Pseudomonas putida Alginate biosynthesis negative regulator, serine protease AlgY (algY)

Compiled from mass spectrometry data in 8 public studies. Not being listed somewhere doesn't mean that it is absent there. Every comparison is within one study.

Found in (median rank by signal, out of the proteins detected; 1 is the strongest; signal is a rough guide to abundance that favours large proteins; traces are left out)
cultured cells [rank 410 of 1800 (7 studies, 100 to 830)]

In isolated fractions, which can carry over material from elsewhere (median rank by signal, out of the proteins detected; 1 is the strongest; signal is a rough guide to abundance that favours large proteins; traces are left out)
cultured cells, membranes [rank 400 of 2400 (1 study)]

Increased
Pseudomonas putida KT2440 engineered strain 2595; 48 h vs 8 h in tubes: 2× (n=3)

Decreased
membrane-enriched fraction of cultured Pseudomonas putida BIRD-1 ΔaepXVW mutant cells; 2-aminoethylphosphonate as sole phosphorus source vs low phosphate: 1.8× (n=3)
Pseudomonas putida KT2440 isoprenol-producing CRISPRi strains; CRISPRi of PP_0812, PP_1769 vs control strain: 1.9× (n=3)
Pseudomonas putida KT2440 isoprenol-producing CRISPRi strains; CRISPRi of PP_0812, PP_4189 vs control strain: 1.6× (n=3)
Pseudomonas putida KT2440 isoprenol-producing CRISPRi strains; CRISPRi of PP_0813, PP_0814, PP_1769 vs control strain: 1.9× (n=3)